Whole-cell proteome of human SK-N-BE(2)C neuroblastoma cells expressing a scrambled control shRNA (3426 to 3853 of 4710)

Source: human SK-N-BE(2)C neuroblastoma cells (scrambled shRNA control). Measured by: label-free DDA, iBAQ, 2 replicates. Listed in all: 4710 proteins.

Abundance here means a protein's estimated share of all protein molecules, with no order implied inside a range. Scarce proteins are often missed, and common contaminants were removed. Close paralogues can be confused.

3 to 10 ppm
gene	protein id	name
AAK1	Q2M2I8	AP2-associated protein kinase 1
ABCA3	Q99758	Phospholipid-transporting ATPase ABCA3
ABLIM1	O14639	Actin-binding LIM protein 1
ACAA1	P09110	3-ketoacyl-CoA thiolase, peroxisomal
ACO1	P21399	Cytoplasmic aconitate hydratase
ADAM9	Q13443	Disintegrin and metalloproteinase domain-containing protein 9
ADO	Q96SZ5	2-aminoethanethiol dioxygenase
AFDN	P55196	Afadin
AK3	Q9UIJ7	GTP:AMP phosphotransferase AK3, mitochondrial
AKT1S1	Q96B36	Proline-rich AKT1 substrate 1
ALAD	P13716	Delta-aminolevulinic acid dehydratase
ALKBH5	Q6P6C2	RNA demethylase ALKBH5
ANK2	Q01484	Ankyrin-2
ANKLE2	Q86XL3	Ankyrin repeat and LEM domain-containing protein 2
ANKRD17	O75179	Ankyrin repeat domain-containing protein 17
ANLN	Q9NQW6	Anillin
ANO6	Q4KMQ2	Anoctamin-6
AP4E1	Q9UPM8	AP-4 complex subunit epsilon-1
APTX	Q7Z2E3	Aprataxin
ARID2	Q68CP9	AT-rich interactive domain-containing protein 2
ARID3B	Q8IVW6	AT-rich interactive domain-containing protein 3B
AS3MT	Q9HBK9	Arsenite methyltransferase
ASB6	Q9NWX5	Ankyrin repeat and SOCS box protein 6
ASCC2	Q9H1I8	Activating signal cointegrator 1 complex subunit 2
ASCC3	Q8N3C0	Activating signal cointegrator 1 complex subunit 3
ASRGL1	Q7L266	Isoaspartyl peptidase/L-asparaginase
ATF7IP	Q6VMQ6	Activating transcription factor 7-interacting protein 1
ATL1	Q8WXF7	Atlastin-1
ATP6AP1	Q15904	V-type proton ATPase subunit S1
ATXN3	P54252	Ataxin-3
AVL9	Q8NBF6	Late secretory pathway protein AVL9 homolog
BAG5	Q9UL15	BAG family molecular chaperone regulator 5
BAZ1A	Q9NRL2	Bromodomain adjacent to zinc finger domain protein 1A
BCAR1	P56945	Breast cancer anti-estrogen resistance protein 1
BCL2L13	Q9BXK5	Bcl-2-like protein 13
BNIP2/ATCAY	Q12982	BCL2/adenovirus E1B 19 kDa protein-interacting protein 2
BRD2	P25440	Bromodomain-containing protein 2
BRD7	Q9NPI1	Bromodomain-containing protein 7
CACTIN	Q8WUQ7	Splicing factor Cactin
CAMLG	P49069	Guided entry of tail-anchored proteins factor CAMLG
CAMSAP2	Q08AD1	Calmodulin-regulated spectrin-associated protein 2
CASK	O14936	Peripheral plasma membrane protein CASK
CCDC22	O60826	Coiled-coil domain-containing protein 22
CCDC59	Q9P031	Thyroid transcription factor 1-associated protein 26
CCZ1/CCZ1B	P86791	Vacuolar fusion protein CCZ1 homolog
CD248	Q9HCU0	Endosialin
CD276	Q5ZPR3	CD276 antigen
CD46	P15529	Membrane cofactor protein
CD58	P19256	Lymphocyte function-associated antigen 3
CDC16	Q13042	Cell division cycle protein 16 homolog
CDC23	Q9UJX2	Cell division cycle protein 23 homolog
CDC42BPA	Q5VT25	Serine/threonine-protein kinase MRCK alpha
CDK12	Q9NYV4	Cyclin-dependent kinase 12
CDKAL1	Q5VV42	Threonylcarbamoyladenosine tRNA methylthiotransferase
CDS2	O95674	Phosphatidate cytidylyltransferase 2
CDYL	Q9Y232	Chromodomain Y-like protein
CEBPB	P17676	CCAAT/enhancer-binding protein beta
CENPH	Q9H3R5	Centromere protein H
CEP55	Q53EZ4	Centrosomal protein of 55 kDa
CEP97	Q8IW35	Centrosomal protein of 97 kDa
CETN2/CETN1	P41208	Centrin-2
CHEK2	O96017	Serine/threonine-protein kinase Chk2
CHMP7	Q8WUX9	Charged multivesicular body protein 7
CIP2A	Q8TCG1	Protein CIP2A
CLASP1	Q7Z460	CLIP-associating protein 1
CLCC1	Q96S66	Chloride channel CLIC-like protein 1
CLCN3	P51790	H(+)/Cl(-) exchange transporter 3
CLGN	O14967	Calmegin
COG4	Q9H9E3	Conserved oligomeric Golgi complex subunit 4
COMMD5	Q9GZQ3	COMM domain-containing protein 5
COMMD9	Q9P000	COMM domain-containing protein 9
CORO1A	P31146	Coronin-1A
CORO2A	Q92828	Coronin-2A
CPSF4	O95639	Cleavage and polyadenylation specificity factor subunit 4
CPT1A	P50416	Carnitine O-palmitoyltransferase 1, liver isoform
CRABP1	P29762	Cellular retinoic acid-binding protein 1
CRCP	O75575	DNA-directed RNA polymerase III subunit RPC9
CRIPT	Q9P021	Cysteine-rich PDZ-binding protein
CTDSPL2	Q05D32	CTD small phosphatase-like protein 2
CXADR	P78310	Coxsackievirus and adenovirus receptor
CYB5R1	Q9UHQ9	NADH-cytochrome b5 reductase 1
DCAF8	Q5TAQ9	DDB1- and CUL4-associated factor 8
DCLK1	O15075	Serine/threonine-protein kinase DCLK1
DCUN1D1	Q96GG9	DCN1-like protein 1
DDX20	Q9UHI6	Probable ATP-dependent RNA helicase DDX20
DDX28	Q9NUL7	Probable ATP-dependent RNA helicase DDX28
DDX31	Q9H8H2	ATP-dependent DNA helicase DDX31
DENND10/DENND10P1	Q8TCE6	DENN domain-containing protein 10
DERPC	P0CG12	Decreased expression in renal and prostate cancer protein
DHRS7B	Q6IAN0	Dehydrogenase/reductase SDR family member 7B
DHX16	O60231	Pre-mRNA-splicing factor ATP-dependent RNA helicase DHX16
DHX8	Q14562	ATP-dependent RNA helicase DHX8
DICER1	Q9UPY3	Endoribonuclease Dicer
DIDO1	Q9BTC0	Death-inducer obliterator 1
DIS3L2	Q8IYB7	DIS3-like exonuclease 2
DPP9	Q86TI2	Dipeptidyl peptidase 9
DPYSL4	O14531	Dihydropyrimidinase-related protein 4
DYNC1I1	O14576	Cytoplasmic dynein 1 intermediate chain 1
EHD4	Q9H223	EH domain-containing protein 4
EHMT2	Q96KQ7	Histone-lysine N-methyltransferase EHMT2
ENO3	P13929	Beta-enolase
EPN2	O95208	Epsin-2
EPS15L1	Q9UBC2	Epidermal growth factor receptor substrate 15-like 1
ERGIC3	Q9Y282	Endoplasmic reticulum-Golgi intermediate compartment protein 3
EVL	Q9UI08	Ena/VASP-like protein
EXOC5	O00471	Exocyst complex component 5
EXTL2	Q9UBQ6	Exostosin-like 2
FAHD2A/FAHD2B	Q96GK7	Oxaloacetate tautomerase FAHD2A, mitochondrial
FAM91A1	Q658Y4	Protein FAM91A1
FANCI	Q9NVI1	Fanconi anemia group I protein
FBXO21	O94952	F-box only protein 21
FBXO45	P0C2W1	F-box/SPRY domain-containing protein 1
FECH	P22830	Ferrochelatase, mitochondrial
FKBP15	Q5T1M5	FK506-binding protein 15
FKBP9	O95302	Peptidyl-prolyl cis-trans isomerase FKBP9
FLII	Q13045	Protein flightless-1 homolog
FMC1	Q96HJ9	Protein FMC1 homolog
FNDC3A	Q9Y2H6	Fibronectin type-III domain-containing protein 3A
FYN	P06241	Tyrosine-protein kinase Fyn
GATB	O75879	Glutamyl-tRNA(Gln) amidotransferase subunit B, mitochondrial
GCLC	P48506	Glutamate--cysteine ligase catalytic subunit
GET1	O00258	Guided entry of tail-anchored proteins factor 1
GGPS1	O95749	Geranylgeranyl pyrophosphate synthase
GINS1	Q14691	DNA replication complex GINS protein PSF1
GOLM1	Q8NBJ4	Golgi membrane protein 1
GPAA1	O43292	GPI-anchor transamidase component GPAA1
GPD2	P43304	Glycerol-3-phosphate dehydrogenase, mitochondrial
GPHN	Q9NQX3	Gephyrin
GRAMD4	Q6IC98	GRAM domain-containing protein 4
GRPEL2	Q8TAA5	GrpE protein homolog 2, mitochondrial
GSE1	Q14687	Genetic suppressor element 1
GTF2E2	P29084	Transcription initiation factor IIE subunit beta
GTPBP3	Q969Y2	5-taurinomethyluridine-[tRNA] synthase subunit GTPB3, mitochondrial
GTPBP8	Q8N3Z3	GTP-binding protein 8
HAUS8	Q9BT25	HAUS augmin-like complex subunit 8
HEXIM1	O94992	Protein HEXIM1
HGH1	Q9BTY7	Protein HGH1 homolog
HIRA	P54198	Protein HIRA
HMGCR	P04035	3-hydroxy-3-methylglutaryl-coenzyme A reductase
HOOK3	Q86VS8	Protein Hook homolog 3
HOXC4	P09017	Homeobox protein Hox-C4
HSD17B7	P56937	3-keto-steroid reductase/17-beta-hydroxysteroid dehydrogenase 7
HSP90AB4P	Q58FF6	Putative heat shock protein HSP 90-beta 4
HSPA13	P48723	Heat shock 70 kDa protein 13
HTT	P42858	Huntingtin
IFIT5	Q13325	Interferon-induced protein with tetratricopeptide repeats 5
IGBP1	P78318	Immunoglobulin-binding protein 1
IGFBPL1	Q8WX77	Insulin-like growth factor-binding protein-like 1
IGSF3	O75054	Immunoglobulin superfamily member 3
INSM2	Q96T92	Insulinoma-associated protein 2
INTS11	Q5TA45	Integrator complex subunit 11
INTS5	Q6P9B9	Integrator complex subunit 5
IRF2BP1	Q8IU81	Interferon regulatory factor 2-binding protein 1
ITFG2	Q969R8	KICSTOR complex protein ITFG2
ITPR2	Q14571	Inositol 1,4,5-trisphosphate-gated calcium channel ITPR2
KDM2A	Q9Y2K7	Lysine-specific demethylase 2A
KIF11	P52732	Kinesin-like protein KIF11
KIF20A	O95235	Kinesin-like protein KIF20A
KIF2C	Q99661	Kinesin-like protein KIF2C
KIFC1	Q9BW19	Kinesin-like protein KIFC1
KIN	O60870	DNA/RNA-binding protein KIN17
LDHA	P00338	L-lactate dehydrogenase A chain
LEMD3	Q9Y2U8	Inner nuclear membrane protein Man1
LGALSL	Q3ZCW2	Galectin-related protein
LIMS1	P48059	LIM and senescent cell antigen-like-containing domain protein 1
LMF2	Q9BU23	Lipase maturation factor 2
LPCAT4	Q643R3	Lysophospholipid acyltransferase LPCAT4
MAEA	Q7L5Y9	E3 ubiquitin-protein transferase MAEA
MAP1A	P78559	Microtubule-associated protein 1A
MAP3K7	O43318	Mitogen-activated protein kinase kinase kinase 7
MAP4K5	Q9Y4K4	Mitogen-activated protein kinase kinase kinase kinase 5
MAP7	Q14244	Ensconsin
MAPK8/MAPK10	P45983	Mitogen-activated protein kinase 8
MAPK9	P45984	Mitogen-activated protein kinase 9
MCAM	P43121	Cell surface glycoprotein MUC18
MEAK7	Q6P9B6	MTOR-associated protein MEAK7
MECP2	P51608	Methyl-CpG-binding protein 2
MED25	Q71SY5	Mediator of RNA polymerase II transcription subunit 25
MED30	Q96HR3	Mediator of RNA polymerase II transcription subunit 30
METTL15	A6NJ78	12S rRNA N(4)-cytidine methyltransferase METTL15
METTL9	Q9H1A3	Protein-L-histidine N-pros-methyltransferase
MIA2	Q96PC5	Melanoma inhibitory activity protein 2
MIEF1	Q9NQG6	Mitochondrial dynamics protein MIEF1
MIOS	Q9NXC5	GATOR2 complex protein MIOS
MLH1	P40692	DNA mismatch repair protein Mlh1
MLLT1	Q03111	Protein ENL
MON2	Q7Z3U7	Protein MON2 homolog
MORC2	Q9Y6X9	ATPase MORC2
MPG	P29372	DNA-3-methyladenine glycosylase
MPHOSPH8	Q99549	M-phase phosphoprotein 8
MPP1	Q00013	55 kDa erythrocyte membrane protein
MPRIP	Q6WCQ1	Myosin phosphatase Rho-interacting protein
MRPL30	Q8TCC3	Large ribosomal subunit protein uL30m
MRPS15	P82914	Small ribosomal subunit protein uS15m
MRPS5	P82675	Small ribosomal subunit protein uS5m
MTARC1	Q5VT66	Mitochondrial amidoxime-reducing component 1
MTG1	Q9BT17	Mitochondrial ribosome-associated GTPase 1
MTMR6	Q9Y217	Phosphatidylinositol-3,5-bisphosphate 3-phosphatase MTMR6
MTMR9	Q96QG7	Myotubularin-related protein 9
MYCN	P04198	N-myc proto-oncogene protein
NACC1	Q96RE7	Nucleus accumbens-associated protein 1
NAF1	Q96HR8	H/ACA ribonucleoprotein complex non-core subunit NAF1
NAGK	Q9UJ70	N-acetyl-D-glucosamine kinase
NBAS	A2RRP1	NBAS subunit of NRZ tethering complex
NCAPG2	Q86XI2	Condensin-2 complex subunit G2
NCK1	P16333	SH2/SH3 adapter protein NCK1
NDRG4	Q9ULP0	Protein NDRG4
NDUFAF1	Q9Y375	Complex I intermediate-associated protein 30, mitochondrial
NDUFAF7	Q7L592	Protein arginine methyltransferase NDUFAF7, mitochondrial
NELFB	Q8WX92	Negative elongation factor B
NEMF	O60524	Ribosome quality control complex subunit NEMF
NIBAN2	Q96TA1	Protein Niban 2
NKAP/NKAPL	Q8N5F7	NF-kappa-B-activating protein
NME6	O75414	Nucleoside diphosphate kinase 6
NRM	Q8IXM6	Nurim
NSD3	Q9BZ95	Histone-lysine N-methyltransferase NSD3
NSMCE4A	Q9NXX6	Non-structural maintenance of chromosomes element 4 homolog A
NUDT16L1	Q9BRJ7	Tudor-interacting repair regulator protein
OCRL	Q01968	Inositol polyphosphate 5-phosphatase OCRL
ORC2	Q13416	Origin recognition complex subunit 2
OSBPL9	Q96SU4	Oxysterol-binding protein-related protein 9
OSGEPL1	Q9H4B0	tRNA N6-adenosine threonylcarbamoyltransferase, mitochondrial
OSTM1	Q86WC4	Osteopetrosis-associated transmembrane protein 1
PACC1	Q9H813	Proton-activated chloride channel
PACS1	Q6VY07	Phosphofurin acidic cluster sorting protein 1
PACSIN3	Q9UKS6	Protein kinase C and casein kinase substrate in neurons protein 3
PATZ1	Q9HBE1	POZ-, AT hook-, and zinc finger-containing protein 1
PAXX	Q9BUH6	Protein PAXX
PBX1	P40424	Pre-B-cell leukemia transcription factor 1
PCBD2	Q9H0N5	Pterin-4-alpha-carbinolamine dehydratase 2
PCDH1	Q08174	Protocadherin-1
PCYT2	Q99447	Ethanolamine-phosphate cytidylyltransferase
PDCL	Q13371	Phosducin-like protein
PDCL3	Q9H2J4	Phosducin-like protein 3
PDGFRB	P09619	Platelet-derived growth factor receptor beta
PDLIM7	Q9NR12	PDZ and LIM domain protein 7
PDPR	Q8NCN5	Pyruvate dehydrogenase phosphatase regulatory subunit, mitochondrial
PDSS1	Q5T2R2	All trans-polyprenyl-diphosphate synthase PDSS1
PIK3R4	Q99570	Phosphoinositide 3-kinase regulatory subunit 4
PINX1	Q96BK5	PIN2/TERF1-interacting telomerase inhibitor 1
PKMYT1	Q99640	Membrane-associated tyrosine- and threonine-specific cdc2-inhibitory kinase
PKN1	Q16512	Serine/threonine-protein kinase N1
PKN2	Q16513	Serine/threonine-protein kinase N2
PLCB1	Q9NQ66	1-phosphatidylinositol 4,5-bisphosphate phosphodiesterase beta-1
PLK1	P53350	Serine/threonine-protein kinase PLK1
PODXL2	Q9NZ53	Podocalyxin-like protein 2
POGLUT1	Q8NBL1	Protein O-glucosyltransferase 1
POLA1	P09884	DNA polymerase alpha catalytic subunit
POLD3	Q15054	DNA polymerase delta subunit 3
POLR1B	Q9H9Y6	DNA-directed RNA polymerase I subunit RPA2
POLR3F	Q9H1D9	DNA-directed RNA polymerase III subunit RPC6
PPFIA1	Q13136	Liprin-alpha-1
PPHLN1	Q8NEY8	Periphilin-1
PPIL2	Q13356	RING-type E3 ubiquitin-protein ligase PPIL2
PPIL4	Q8WUA2	Peptidyl-prolyl cis-trans isomerase-like 4
PPIP5K2	O43314	Inositol hexakisphosphate and diphosphoinositol-pentakisphosphate kinase 2
PPM1E	Q8WY54	Protein phosphatase 1E
PPP1R18	Q6NYC8	Phostensin
PPP1R9B	Q96SB3	Neurabin-2
PRC1	O43663	Protein regulator of cytokinesis 1
PRIM2	P49643	DNA primase large subunit
PRKAB2	O43741	5'-AMP-activated protein kinase subunit beta-2
PRORP	O15091	Mitochondrial ribonuclease P catalytic subunit
PTBP2	Q9UKA9	Polypyrimidine tract-binding protein 2
PTCD1	O75127	Pentatricopeptide repeat-containing protein 1, mitochondrial
PTGR3	Q8N4Q0	Prostaglandin reductase 3
RAB23	Q9ULC3	Ras-related protein Rab-23
RAB3GAP1	Q15042	Rab3 GTPase-activating protein catalytic subunit
RAF1/BRAF	P04049	RAF proto-oncogene serine/threonine-protein kinase
RALGAPA1	Q6GYQ0	Ral GTPase-activating protein subunit alpha-1
RANBP9	Q96S59	Ran-binding protein 9
RBM33	Q96EV2	RNA-binding protein 33
RBM4B	Q9BQ04	RNA-binding protein 4B
RBMXL1	Q96E39	RNA binding motif protein, X-linked-like-1
RCN3	Q96D15	Reticulocalbin-3
RCOR3	Q9P2K3	REST corepressor 3
RHOT1	Q8IXI2	Mitochondrial Rho GTPase 1
RINT1	Q6NUQ1	RAD50-interacting protein 1
RNASEH2B	Q5TBB1	Ribonuclease H2 subunit B
RNF25	Q96BH1	E3 ubiquitin-protein ligase RNF25
RNGTT	O60942	mRNA-capping enzyme
ROCK2	O75116	Rho-associated protein kinase 2
RRAS2	P62070	Ras-related protein R-Ras2
RTN4IP1	Q8WWV3	NAD(P)H oxidoreductase RTN4IP1, mitochondrial
SAMD4B	Q5PRF9	Protein Smaug homolog 2
SBNO1	A3KN83	Protein strawberry notch homolog 1
SCFD2	Q8WU76	Sec1 family domain-containing protein 2
SCYL1	Q96KG9	N-terminal kinase-like protein
SCYL2	Q6P3W7	SCY1-like protein 2
SFSWAP	Q12872	Splicing factor, suppressor of white-apricot homolog
SFXN4	Q6P4A7	Sideroflexin-4
SIN3A	Q96ST3	Paired amphipathic helix protein Sin3a
SLC25A36/SLC25A33	Q96CQ1	Solute carrier family 25 member 36
SLC30A9	Q6PML9	Proton-coupled zinc antiporter SLC30A9, mitochondrial
SLK	Q9H2G2	STE20-like serine/threonine-protein kinase
SMAP1	Q8IYB5	Stromal membrane-associated protein 1
SMARCA1	P28370	SWI/SNF-related matrix-associated actin-dependent regulator of chromatin subfamily A member 1
SMCHD1	A6NHR9	Structural maintenance of chromosomes flexible hinge domain-containing protein 1
SMG9	Q9H0W8	Nonsense-mediated mRNA decay factor SMG9
SMPD4	Q9NXE4	Sphingomyelin phosphodiesterase 4
SMYD2	Q9NRG4	N-lysine methyltransferase SMYD2
SNAP91	O60641	Clathrin coat assembly protein AP180
SPECC1L	Q69YQ0	Cytospin-A
SPG21	Q9NZD8	Maspardin
SPR	P35270	Sepiapterin reductase
SPRYD4	Q8WW59	SPRY domain-containing protein 4
SPTLC1	O15269	Serine palmitoyltransferase 1
SPTLC2	O15270	Serine palmitoyltransferase 2
SRFBP1	Q8NEF9	Serum response factor-binding protein 1
SRPK2	P78362	SRSF protein kinase 2
SRSF4	Q08170	Serine/arginine-rich splicing factor 4
SRSF8	Q9BRL6	Serine/arginine-rich splicing factor 8
STAMBP	O95630	STAM-binding protein
STIM1	Q13586	Stromal interaction molecule 1
STK4	Q13043	Serine/threonine-protein kinase 4
STRN	O43815	Striatin
STX18	Q9P2W9	Syntaxin-18
SUGP1	Q8IWZ8	SURP and G-patch domain-containing protein 1
SYN2	Q92777	Synapsin-2
TAF6	P49848	Transcription initiation factor TFIID subunit 6
TAF7	Q15545	Transcription initiation factor TFIID subunit 7
TAMM41	Q96BW9	Phosphatidate cytidylyltransferase, mitochondrial
TARS3	A2RTX5	Threonine--tRNA ligase 2, cytoplasmic
TBC1D23	Q9NUY8	TBC1 domain family member 23
TBC1D24	Q9ULP9	TBC1 domain family member 24
TCEAL3/TCEAL6/TCEAL5	Q969E4	Transcription elongation factor A protein-like 3
TCEAL4/TCEAL2	Q96EI5	Transcription elongation factor A protein-like 4
TCF3	P15923	Transcription factor E2-alpha
TELO2	Q9Y4R8	Telomere length regulation protein TEL2 homolog
TFDP1	Q14186	Transcription factor Dp-1
TGS1	Q96RS0	Trimethylguanosine synthase
THNSL1	Q8IYQ7	Threonine synthase-like 1
TMEM30A	Q9NV96	Cell cycle control protein 50A
TMEM59	Q9BXS4	Transmembrane protein 59
TMEM87A	Q8NBN3	Transmembrane protein 87A
TNIP1	Q15025	TNFAIP3-interacting protein 1
TOR1A	O14656	Torsin-1A
TOR1AIP2	Q8NFQ8	Torsin-1A-interacting protein 2
TOR3A	Q9H497	Torsin-3A
TRAF2	Q12933	TNF receptor-associated factor 2
TRIM24	O15164	Transcription intermediary factor 1-alpha
TRIM27	P14373	Zinc finger protein RFP
TRIM9	Q9C026	E3 ubiquitin-protein ligase TRIM9
TSC22D1/TSC22D3	Q15714	TSC22 domain family protein 1
TSG101	Q99816	Tumor susceptibility gene 101 protein
TTC27	Q6P3X3	Tetratricopeptide repeat protein 27
TTC4	O95801	Tetratricopeptide repeat protein 4
TUBGCP4	Q9UGJ1	Gamma-tubulin complex component 4
UAP1L1	Q3KQV9	UDP-N-acetylhexosamine pyrophosphorylase-like protein 1
UBAC1	Q9BSL1	Ubiquitin-associated domain-containing protein 1
UBL7	Q96S82	Ubiquitin-like protein 7
UBR5	O95071	E3 ubiquitin-protein ligase UBR5
UBXN4	Q92575	UBX domain-containing protein 4
UNC5B	Q8IZJ1	Netrin receptor UNC5B
USP16	Q9Y5T5	Ubiquitin carboxyl-terminal hydrolase 16
VMP1	Q96GC9	Vacuole membrane protein 1
VPS11	Q9H270	Vacuolar protein sorting-associated protein 11 homolog
VPS33A	Q96AX1	Vacuolar protein sorting-associated protein 33A
VPS33B	Q9H267	Vacuolar protein sorting-associated protein 33B
VPS4B	O75351	Vacuolar protein sorting-associated protein 4B
VPS51	Q9UID3	Vacuolar protein sorting-associated protein 51 homolog
WAC	Q9BTA9	WW domain-containing adapter protein with coiled-coil
WASF1	Q92558	Actin-binding protein WASF1
WASHC2A/WASHC2C	Q641Q2	WASH complex subunit 2A
WASHC4	Q2M389	WASH complex subunit 4
WDR13	Q9H1Z4	WD repeat-containing protein 13
WDR26	Q9H7D7	WD repeat-containing protein 26
WDR33	Q9C0J8	pre-mRNA 3' end processing protein WDR33
WDR89	Q96FK6	WD repeat-containing protein 89
WFS1	O76024	Wolframin
WNK1	Q9H4A3	Serine/threonine-protein kinase WNK1
XPR1	Q9UBH6	Solute carrier family 53 member 1
YEATS4	O95619	YEATS domain-containing protein 4
ZC2HC1A	Q96GY0	Zinc finger C2HC domain-containing protein 1A
ZFAND5	O76080	AN1-type zinc finger protein 5
ZMAT4	Q9H898	Zinc finger matrin-type protein 4
ZMYM3	Q14202	Zinc finger MYM-type protein 3
ZMYND8	Q9ULU4	MYND-type zinc finger-containing chromatin reader ZMYND8
ZNF22	P17026	Zinc finger protein 22
ZNF281	Q9Y2X9	Zinc finger protein 281
ZNF330	Q9Y3S2	Zinc finger protein 330
ZNF598	Q86UK7	E3 ubiquitin-protein ligase ZNF598
ZNF830	Q96NB3	Zinc finger protein 830
ZNG1A/ZNG1B/ZNG1E/…	Q9BRT8	Zinc-regulated GTPase metalloprotein activator 1A

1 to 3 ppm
symbol	accession	protein name
ARFGAP3	Q9NP61	ADP-ribosylation factor GTPase-activating protein 3
ARFIP2	P53365	Arfaptin-2
ATG7	O95352	Ubiquitin-like modifier-activating enzyme ATG7
ATP11C	Q8NB49	Phospholipid-transporting ATPase IG
ATRX	P46100	Transcriptional regulator ATRX
BRAP	Q7Z569	BRCA1-associated protein
CHEK1	O14757	Serine/threonine-protein kinase Chk1
CHN1	P15882	N-chimaerin
COL6A1	P12109	Collagen alpha-1(VI) chain
CSNK1G3	Q9Y6M4	Casein kinase I isoform gamma-3
CUX1	P39880	Homeobox protein cut-like 1
CYB5R4	Q7L1T6	Cytochrome b5 reductase 4
CYP20A1	Q6UW02	Cytochrome P450 20A1
DPH2	Q9BQC3	2-(3-amino-3-carboxypropyl)histidine synthase subunit 2
EIF2D	P41214	Eukaryotic translation initiation factor 2D
ENDOD1	O94919	Endonuclease domain-containing 1 protein
FAM83D	Q9H4H8	Protein FAM83D
HMBS	P08397	Porphobilinogen deaminase
IAH1	Q2TAA2	Isoamyl acetate-hydrolyzing esterase 1 homolog
ICA1	Q05084	Islet cell autoantigen 1
INTS1	Q8N201	Integrator complex subunit 1
KCTD12	Q96CX2	BTB/POZ domain-containing protein KCTD12
NME7	Q9Y5B8	Nucleoside diphosphate kinase homolog 7
PANK4	Q9NVE7	4'-phosphopantetheine phosphatase
PBX2	P40425	Pre-B-cell leukemia transcription factor 2
PHC2	Q8IXK0	Polyhomeotic-like protein 2
POLR3C	Q9BUI4	DNA-directed RNA polymerase III subunit RPC3
PPP6R2	O75170	Serine/threonine-protein phosphatase 6 regulatory subunit 2
RB1CC1	Q8TDY2	RB1-inducible coiled-coil protein 1
RXRB	P28702	Retinoic acid receptor RXR-beta
SPARC	P09486	SPARC
STRIP1	Q5VSL9	Striatin-interacting protein 1
TBC1D10B	Q4KMP7	TBC1 domain family member 10B
TDP2	O95551	Tyrosyl-DNA phosphodiesterase 2
TMEM126A	Q9H061	Transmembrane protein 126A
TMEM43	Q9BTV4	Transmembrane protein 43
TRIM67	Q6ZTA4	Tripartite motif-containing protein 67
TRMT1L	Q7Z2T5	tRNA (guanine(27)-N(2))-dimethyltransferase
TSC22D4	Q9Y3Q8	TSC22 domain family protein 4
USE1	Q9NZ43	Vesicle transport protein USE1
USP11	P51784	Ubiquitin carboxyl-terminal hydrolase 11
VEZT	Q9HBM0	Vezatin
WDR6	Q9NNW5	tRNA (34-2'-O)-methyltransferase regulator WDR6
ZNF787	Q6DD87	Zinc finger protein 787